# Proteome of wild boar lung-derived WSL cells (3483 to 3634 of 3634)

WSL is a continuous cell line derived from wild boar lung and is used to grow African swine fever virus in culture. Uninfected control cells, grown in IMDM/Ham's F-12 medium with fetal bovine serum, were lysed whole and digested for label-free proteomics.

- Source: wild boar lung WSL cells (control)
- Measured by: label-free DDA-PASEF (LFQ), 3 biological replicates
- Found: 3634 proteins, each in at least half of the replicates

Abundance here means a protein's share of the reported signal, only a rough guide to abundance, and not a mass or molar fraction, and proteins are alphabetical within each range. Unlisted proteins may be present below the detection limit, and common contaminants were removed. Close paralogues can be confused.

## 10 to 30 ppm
gene_or_accession	name
BID	BH3-interacting domain death agonist
DPP4	Dipeptidyl peptidase 4
ENSSSCP00000000162	ENSSSCG00000000156 F-box protein 7 - VGNC Symbol VGNC:88053
ENSSSCP00000002565	ENSSSCG00000002367 iron-sulfur cluster assembly 2 - VGNC Symbol VGNC:89221
ENSSSCP00000003689	ENSSSCG00000003403 apoptosis-inducing TAF9-like domain 1 - NCBI gene (formerly Entrezgene) 100522376
ENSSSCP00000003862	ENSSSCG00000003559 AT-rich interaction domain 1A - VGNC Symbol VGNC:85505
ENSSSCP00000004040	ENSSSCG00000003733 kelch like family member 14 - VGNC Symbol VGNC:89515
ENSSSCP00000004815	ENSSSCG00000004465 branched chain keto acid dehydrogenase E1 subunit beta - VGNC Symbol VGNC:85777
ENSSSCP00000007013	ENSSSCG00000006579 S100 calcium binding protein A3 - VGNC Symbol VGNC:92542
ENSSSCP00000007441	ENSSSCG00000006983 CCR4-NOT transcription complex subunit 7 - VGNC Symbol VGNC:95604
ENSSSCP00000008071	ENSSSCG00000007558 integrator complex subunit 1 - VGNC Symbol VGNC:89158
ENSSSCP00000008327	ENSSSCG00000007798 TBC1 domain family member 10B - VGNC Symbol VGNC:93760
ENSSSCP00000008762	ENSSSCG00000008207 ribose 5-phosphate isomerase A - NCBI gene (formerly Entrezgene) 100038014
ENSSSCP00000009190	ENSSSCG00000008621 NBAS subunit of NRZ tethering complex - VGNC Symbol VGNC:96592
ENSSSCP00000009978	ENSSSCG00000009348 StAR related lipid transfer domain containing 13 - VGNC Symbol VGNC:93531
ENSSSCP00000010276	ENSSSCG00000009626 sorbin and SH3 domain containing 3 - VGNC Symbol VGNC:93338
ENSSSCP00000010782	ENSSSCG00000010109 scavenger receptor class F member 2 - VGNC Symbol VGNC:92616
ENSSSCP00000011817	ENSSSCG00000011079 phosphatidylinositol-5-phosphate 4-kinase type 2 alpha - VGNC Symbol VGNC:96485
ENSSSCP00000011859	ENSSSCG00000011119 enoyl-CoA hydratase domain containing 3 - VGNC Symbol VGNC:96009
ENSSSCP00000011990	ENSSSCG00000011243 golgin A4 - VGNC Symbol VGNC:88551
ENSSSCP00000013870	ENSSSCG00000013043 mono-ADP ribosylhydrolase 1 - VGNC Symbol VGNC:98096
ENSSSCP00000013979	ENSSSCG00000013147 FAM111 trypsin like peptidase B - VGNC Symbol VGNC:87889
ENSSSCP00000014092	ENSSSCG00000013260 midkine - VGNC Symbol VGNC:100167
ENSSSCP00000014630	ENSSSCG00000013761 coiled-coil and C2 domain containing 1A - VGNC Symbol VGNC:86235
ENSSSCP00000015152	ENSSSCG00000014244 phosphorylated adaptor for RNA export - VGNC Symbol VGNC:91367
ENSSSCP00000015563	ENSSSCG00000014633 caveolae associated protein 3 - VGNC Symbol VGNC:86218
ENSSSCP00000015711	ENSSSCG00000014792 stromal interaction molecule 1 - VGNC Symbol VGNC:93546
ENSSSCP00000015795	ENSSSCG00000014875 calpain 5 - VGNC Symbol VGNC:86175
ENSSSCP00000016272	ENSSSCG00000015345 glucocorticoid induced 1 - VGNC Symbol VGNC:88476
ENSSSCP00000016815	ENSSSCG00000015866 formin like 2 - VGNC Symbol VGNC:95879
ENSSSCP00000017159	ENSSSCG00000016196 villin 1 - VGNC Symbol VGNC:95564
ENSSSCP00000017534	ENSSSCG00000016548 of 1 Hsap:podocalyxin like - HGNC:9171
ENSSSCP00000018172	ENSSSCG00000017152 N-sulfoglucosamine sulfohydrolase - VGNC Symbol VGNC:92799
ENSSSCP00000018213	ENSSSCG00000017190 exocyst complex component 7 - VGNC Symbol VGNC:87833
ENSSSCP00000018275	ENSSSCG00000017248 component of oligomeric golgi complex 1 - VGNC Symbol VGNC:86854
ENSSSCP00000019009	ENSSSCG00000017943 ArfGAP with coiled-coil ankyrin repeat and PH domains 1 - VGNC Symbol VGNC:85001
ENSSSCP00000020444	ENSSSCG00000024529 tRNA methyltransferase 5 - VGNC Symbol VGNC:94451
ENSSSCP00000020956	ENSSSCG00000007426 acyl-CoA thioesterase 8 - VGNC Symbol VGNC:95707
ENSSSCP00000021528	ENSSSCG00000030253 nucleolar protein 9 - VGNC Symbol VGNC:90817
ENSSSCP00000022450	ENSSSCG00000027189 protein phosphatase 1 regulatory subunit 12C - VGNC Symbol VGNC:91720
ENSSSCP00000022960	ENSSSCG00000004373 reticulon 4 interacting protein 1 - VGNC Symbol VGNC:92503
ENSSSCP00000026283	ENSSSCG00000004717 ubiquitin protein ligase E3 component n-recognin 1 - VGNC Symbol VGNC:94668
ENSSSCP00000026623	ENSSSCG00000022536 solute carrier family 37 member 2 - VGNC Symbol VGNC:98323
ENSSSCP00000027602	ENSSSCG00000028735 DEAD-box helicase 51 - VGNC Symbol VGNC:87228
ENSSSCP00000027865	ENSSSCG00000024693 mitochondrial ribosomal protein L17 - NCBI gene (formerly Entrezgene) 100512482
ENSSSCP00000028287	ENSSSCG00000009215 ATP-binding cassette sub-family G (WHITE) member 2 - NCBI gene (formerly Entrezgene) 397073
ENSSSCP00000028873	ENSSSCG00000009664 protein tyrosine kinase 2 beta - VGNC Symbol VGNC:91964
ENSSSCP00000029802	ENSSSCG00000022479 ubiquitin protein ligase E3 component n-recognin 5 - VGNC Symbol VGNC:94671
ENSSSCP00000031481	ENSSSCG00000031786 neurochondrin - VGNC Symbol VGNC:90606
ENSSSCP00000031970	
ENSSSCP00000032136	ENSSSCG00000040636 keratin 80 - VGNC Symbol VGNC:89597
ENSSSCP00000032354	ENSSSCG00000004731 VPS39 subunit of HOPS complex - VGNC Symbol VGNC:94854
ENSSSCP00000032449	ENSSSCG00000011064 acyl-CoA binding domain containing 5 - VGNC Symbol VGNC:95997
ENSSSCP00000032570	ENSSSCG00000032698 tubulin polymerization promoting protein - VGNC Symbol VGNC:94344
ENSSSCP00000033345	ENSSSCG00000011589 intraflagellar transport 122 - VGNC Symbol VGNC:89044
ENSSSCP00000034356	ENSSSCG00000000078 trinucleotide repeat containing adaptor 6B - VGNC Symbol VGNC:94293
ENSSSCP00000034377	ENSSSCG00000006090 mitochondrial transcription termination factor 3 - VGNC Symbol VGNC:90442
ENSSSCP00000034724	ENSSSCG00000017333 formin like 1 - VGNC Symbol VGNC:88168
ENSSSCP00000035893	ENSSSCG00000037655 GA binding protein transcription factor subunit alpha - HGNC:4071
ENSSSCP00000036998	ENSSSCG00000038300 aldolase fructose-bisphosphate B - VGNC Symbol VGNC:85245
ENSSSCP00000037644	ENSSSCG00000001658 mitochondrial ribosomal protein L2 - VGNC Symbol VGNC:103072
ENSSSCP00000038055	ENSSSCG00000003154 glycogen synthase 1 - VGNC Symbol VGNC:88760
ENSSSCP00000039043	ENSSSCG00000016217 DnaJ heat shock protein family (Hsp40) member B2 - HGNC:5228
ENSSSCP00000039115	ENSSSCG00000001912 PML nuclear body scaffold - VGNC Symbol VGNC:99296
ENSSSCP00000039967	ENSSSCG00000001881 mannosidase alpha class 2C member 1 - VGNC Symbol VGNC:89969
ENSSSCP00000040555	ENSSSCG00000027660 interferon induced protein 44 like - VGNC Symbol VGNC:97103
ENSSSCP00000041936	ENSSSCG00000033213 LYR motif containing 7 - VGNC Symbol VGNC:89916
ENSSSCP00000041981	ENSSSCG00000006100 vir like m6A methyltransferase associated - VGNC Symbol VGNC:94829
ENSSSCP00000042495	ENSSSCG00000035456 WW and C2 domain containing 1 - VGNC Symbol VGNC:94986
ENSSSCP00000042759	ENSSSCG00000009868 RNA binding motif protein 19 - VGNC Symbol VGNC:92150
ENSSSCP00000043213	ENSSSCG00000013119 syntaxin 3 - VGNC Symbol VGNC:93591
ENSSSCP00000044012	ENSSSCG00000001917 CD276 molecule - VGNC Symbol VGNC:86405
ENSSSCP00000044170	ENSSSCG00000038130 calcium activated nucleotidase 1 - VGNC Symbol VGNC:86166
ENSSSCP00000044711	ENSSSCG00000009782 ADP ribosylation factor like GTPase 6 interacting protein 4 - NCBI gene (formerly Entrezgene) 100157752
ENSSSCP00000045975	ENSSSCG00000025839 SURP and G-patch domain containing 2 - VGNC Symbol VGNC:93610
ENSSSCP00000046619	ENSSSCG00000031680 geranylgeranyl diphosphate synthase 1 - VGNC Symbol VGNC:88438
ENSSSCP00000046950	ENSSSCG00000039549 pleckstrin homology and FYVE domain containing 2 - VGNC Symbol VGNC:91541
ENSSSCP00000047003	ENSSSCG00000002354 coenzyme Q6 monooxygenase - VGNC Symbol VGNC:86908
ENSSSCP00000047037	ENSSSCG00000033593 cellular inhibitor of PP2A - VGNC Symbol VGNC:86706
ENSSSCP00000048673	ENSSSCG00000031367 arylacetamide deacetylase - HGNC:17
ENSSSCP00000049101	ENSSSCG00000038533 NSF attachment protein gamma - VGNC Symbol VGNC:90580
ENSSSCP00000049471	ENSSSCG00000018051 COP9 signalosome subunit 3 - VGNC Symbol VGNC:86900
ENSSSCP00000051335	ENSSSCG00000035727 SURF1 cytochrome c oxidase assembly factor - VGNC Symbol VGNC:93629
ENSSSCP00000051360	ENSSSCG00000007314 of 1 Hsap:erythrocyte membrane protein band 4.1 like 1 - HGNC:3378
ENSSSCP00000051787	ENSSSCG00000004349 failed axon connections homolog metaxin like GST domain containing - HGNC:20742
ENSSSCP00000052059	ENSSSCG00000034101 D-2-hydroxyglutarate dehydrogenase - HGNC:28358
ENSSSCP00000053029	ENSSSCG00000026753 oxysterol binding protein like 11 - VGNC Symbol VGNC:91069
ENSSSCP00000054463	ENSSSCG00000020837 of 1 Hsap:CEA cell adhesion molecule 21 - HGNC:28834
ENSSSCP00000054491	ENSSSCG00000035901 spindlin 1 - VGNC Symbol VGNC:101495
ENSSSCP00000055290	ENSSSCG00000037120 thymidine kinase 1 - VGNC Symbol VGNC:94007
ENSSSCP00000055587	ENSSSCG00000007322 of 1 Hsap:NDRG family member 3 - HGNC:14462
ENSSSCP00000057293	ENSSSCG00000032973 of 2 Hsap:ring finger protein 113A - HGNC:12974
ENSSSCP00000058480	ENSSSCG00000008498 HEAT repeat containing 5B - VGNC Symbol VGNC:88827
ENSSSCP00000058644	ENSSSCG00000022204 agrin - VGNC Symbol VGNC:85188
ENSSSCP00000060301	ENSSSCG00000029570 peroxidasin - VGNC Symbol VGNC:92014
ENSSSCP00000062267	ENSSSCG00000000512 TBC1 domain family member 15 - VGNC Symbol VGNC:93764
ENSSSCP00000062364	ENSSSCG00000008642 ArfGAP with SH3 domain ankyrin repeat and PH domain 2 - VGNC Symbol VGNC:85558
ENSSSCP00000064359	ENSSSCG00000012988 EH domain binding protein 1 like 1 - VGNC Symbol VGNC:87594
ENSSSCP00000065367	ENSSSCG00000033608 lysyl oxidase like 2 - VGNC Symbol VGNC:89781
ENSSSCP00000066213	ENSSSCG00000024876 transmembrane protein 181 - VGNC Symbol VGNC:94117
ENSSSCP00000066739	ENSSSCG00000009807 ras homolog family member F filopodia associated - VGNC Symbol VGNC:92288
ENSSSCP00000066801	ENSSSCG00000010956 N-alpha-acetyltransferase 35 NatC auxiliary subunit - VGNC Symbol VGNC:96752
ENSSSCP00000067165	ENSSSCG00000025303 family with sequence similarity 50 member A - VGNC Symbol VGNC:87972
ENSSSCP00000067403	ENSSSCG00000031757 cysteinyl-tRNA synthetase 2 mitochondrial - VGNC Symbol VGNC:86197
ENSSSCP00000067721	ENSSSCG00000017497 erb-b2 receptor tyrosine kinase 2 - VGNC Symbol VGNC:87759
ENSSSCP00000067917	ENSSSCG00000013399 TEA domain transcription factor 1 - VGNC Symbol VGNC:93853
ENSSSCP00000068323	ENSSSCG00000017506 F-box and leucine rich repeat protein 20 - VGNC Symbol VGNC:98006
ENSSSCP00000068947	ENSSSCG00000001834 milk fat globule EGF and factor V/VIII domain containing - NCBI gene (formerly Entrezgene) 397545
ENSSSCP00000069089	ENSSSCG00000017087 GM2 ganglioside activator - VGNC Symbol VGNC:88506
ENSSSCP00000069221	ENSSSCG00000020898 elongator acetyltransferase complex subunit 2 - VGNC Symbol VGNC:87663
ENSSSCP00000069762	ENSSSCG00000017139 regulatory associated protein of MTOR complex 1 - VGNC Symbol VGNC:92450
ENSSSCP00000069959	ENSSSCG00000014113 homer scaffold protein 1 - VGNC Symbol VGNC:88928
ENSSSCP00000070664	ENSSSCG00000026655 protein tyrosine phosphatase non-receptor type 13 - VGNC Symbol VGNC:91974
ENSSSCP00000071049	ENSSSCG00000013293 COMM domain containing 9 - VGNC Symbol VGNC:86891
ENSSSCP00000071075	ENSSSCG00000014074 GTP dependent ribosome recycling factor mitochondrial 2 - VGNC Symbol VGNC:88423
ENSSSCP00000072338	ENSSSCG00000034414 proteasome activator subunit 3 interacting protein 1 - VGNC Symbol VGNC:91927
ENSSSCP00000072499	ENSSSCG00000040845 1-acylglycerol-3-phosphate O-acyltransferase 2 - VGNC Symbol VGNC:85184
ENSSSCP00000072504	ENSSSCG00000002446 ataxin 3 - NCBI gene (formerly Entrezgene) 100144422
ENSSSCP00000072507	ENSSSCG00000012253 calcium/calmodulin dependent serine protein kinase - HGNC:1497
ENSSSCP00000073177	ENSSSCG00000003301 protein phosphatase 6 regulatory subunit 1 - VGNC Symbol VGNC:91760
ENSSSCP00000073257	ENSSSCG00000030480 dual specificity tyrosine phosphorylation regulated kinase 1A - VGNC Symbol VGNC:87505
ENSSSCP00000074070	ENSSSCG00000003513 endothelin converting enzyme 1 - VGNC Symbol VGNC:87531
GGTA1	N-acetyllactosaminide alpha-1,3-galactosyltransferase
MT-ND5	NADH-ubiquinone oxidoreductase chain 5
PPP1R10	Serine/threonine-protein phosphatase 1 regulatory subunit 10

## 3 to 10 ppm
id	name
ENSSSCP00000002341	ENSSSCG00000002142 telomerase associated protein 1 - VGNC Symbol VGNC:93877
ENSSSCP00000002856	ENSSSCG00000002645 galactosamine (N-acetyl)-6-sulfatase - VGNC Symbol VGNC:97061
ENSSSCP00000006065	ENSSSCG00000005661 endonuclease G - VGNC Symbol VGNC:87698
ENSSSCP00000006161	ENSSSCG00000005751 collagen type V alpha 1 chain - VGNC Symbol VGNC:86877
ENSSSCP00000007494	ENSSSCG00000007032 plasminogen activator tissue type - VGNC Symbol VGNC:98201
ENSSSCP00000008591	ENSSSCG00000008044 MTOR associated protein LST8 homolog - VGNC Symbol VGNC:90260
ENSSSCP00000009736	ENSSSCG00000009129 TRAF interacting protein with forkhead associated domain - VGNC Symbol VGNC:93978
ENSSSCP00000012804	ENSSSCG00000012022 amyloid beta protein - NCBI gene (formerly Entrezgene) 397663
ENSSSCP00000014951	ENSSSCG00000014060 KIAA1191 - VGNC Symbol VGNC:99783
ENSSSCP00000017469	ENSSSCG00000016487 maltase-glucoamylase 2 (putative) - HGNC:28101
ENSSSCP00000018773	ENSSSCG00000017717 unc-45 myosin chaperone B - VGNC Symbol VGNC:94705
ENSSSCP00000023001	ENSSSCG00000028148 dystrophin - NCBI gene (formerly Entrezgene) 497636
ENSSSCP00000028596	ENSSSCG00000007473 activity dependent neuroprotector homeobox - VGNC Symbol VGNC:95657
ENSSSCP00000029757	ENSSSCG00000012336 G protein nucleolar 3 like - VGNC Symbol VGNC:88541
ENSSSCP00000031729	ENSSSCG00000010494 sorbin and SH3 domain containing 1 - VGNC Symbol VGNC:93337
ENSSSCP00000036353	ENSSSCG00000035195 histamine N-methyltransferase - NCBI gene (formerly Entrezgene) 100624677
ENSSSCP00000043785	ENSSSCG00000034860 HscB mitochondrial iron-sulfur cluster cochaperone - VGNC Symbol VGNC:88982
ENSSSCP00000049523	ENSSSCG00000013572 patatin like phospholipase domain containing 6 - VGNC Symbol VGNC:91608
ENSSSCP00000050885	ENSSSCG00000004139 adhesion G protein-coupled receptor G6 - VGNC Symbol VGNC:85133
ENSSSCP00000055304	ENSSSCG00000017504 cyclin dependent kinase 12 - VGNC Symbol VGNC:86496
ENSSSCP00000059213	ENSSSCG00000040617 TNF alpha induced protein 8 - VGNC Symbol VGNC:94253
ENSSSCP00000061097	ENSSSCG00000005617 syntaxin binding protein 1 - VGNC Symbol VGNC:93596
ENSSSCP00000066931	ENSSSCG00000021041 peptidase M20 domain containing 1 - NCBI gene (formerly Entrezgene) 100627595
ENSSSCP00000068914	ENSSSCG00000006693 PDZ domain containing 1 - VGNC Symbol VGNC:98832
ITM2C	Integral membrane protein 2C
RAP2A	Ras-related protein Rap-2a

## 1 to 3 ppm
id	protein
ENSSSCP00000069098	ENSSSCG00000017204 integrin subunit beta 4 - VGNC Symbol VGNC:89243